Title: Canis lupus NT5C3A 5'-nucleotidase

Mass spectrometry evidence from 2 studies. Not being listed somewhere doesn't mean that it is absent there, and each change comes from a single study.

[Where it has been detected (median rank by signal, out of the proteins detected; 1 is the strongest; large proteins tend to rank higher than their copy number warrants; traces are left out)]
- endothelial colony-forming cells | rank 2600 of 7200 (1 study)

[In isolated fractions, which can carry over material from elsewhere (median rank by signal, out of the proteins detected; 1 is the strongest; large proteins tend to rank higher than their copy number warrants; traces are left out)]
- distal colon, mucus | rank 190 of 3600 (1 study)
- proximal colon, mucus | rank 180 of 3200 (1 study)
- cecum, mucus | rank 230 of 2700 (1 study)
- ileum, mucus | rank 480 of 3100 (1 study)

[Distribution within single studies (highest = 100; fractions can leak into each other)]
- proximal colon mucus 100, distal colon mucus 88, cecum mucus 77, ileum mucus 26, down to duodenum mucus 2

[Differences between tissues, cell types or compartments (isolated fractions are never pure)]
- proximal colon vs jejunum — gastrointestinal mucus from dogs — 34-fold higher (n=2)